Title: Coiled-coil domain-containing protein 110 (Ccdc110) in Mus musculus

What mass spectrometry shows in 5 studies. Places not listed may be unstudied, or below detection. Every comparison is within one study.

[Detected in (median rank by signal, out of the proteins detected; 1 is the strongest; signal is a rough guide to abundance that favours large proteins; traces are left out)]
  late 1-cell embryo [#320 of 5200 (2 studies, 260 to 370)]
  late 2-cell embryo [#380 of 5200 (2 studies, 240 to 530)]
  MII oocytes [#400 of 4200 (2 studies, 350 to 460)]
  lung [#6500 of 9700 (1 study)]

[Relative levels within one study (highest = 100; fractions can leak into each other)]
  4-cell embryo 100, late 2-cell embryo 95, late 1-cell embryo 83, 8-cell embryo 61, down to blastocyst 16

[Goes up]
  late 1-cell embryo vs MII oocyte, in mouse oocytes and preimplantation embryos: 1.8-fold (n=3)
  postnatal day 5 vs day 2, in oocytes isolated from mouse ovaries: 2.8-fold (n=6)

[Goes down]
  8-cell embryo vs 4-cell embryo, in mouse oocytes and preimplantation embryos: 1.6-fold (n=3)

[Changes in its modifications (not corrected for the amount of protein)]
  S662 phosphorylation (Q3V125): ErbB2 knock-in with ERRα knockout vs wild type, in hearts of 15-week-old male FVB mice: 2.6-fold higher (n=5)